## NUDCD2, NudC domain containing 2 in Chlorocebus sabaeus

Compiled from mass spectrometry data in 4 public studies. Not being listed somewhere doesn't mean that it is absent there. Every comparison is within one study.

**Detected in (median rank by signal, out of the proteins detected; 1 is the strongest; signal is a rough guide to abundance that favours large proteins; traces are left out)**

  COS-7 cells | #1800 of 7900 (1 study)
  Vero E6 cells (Chlorocebus sabaeus with Severe acute respiratory syndrome coronavirus 2) | #1700 of 4400 (3 studies, 1400 to 2400)
  Vero E6 cells | #2600 of 5100 (2 studies)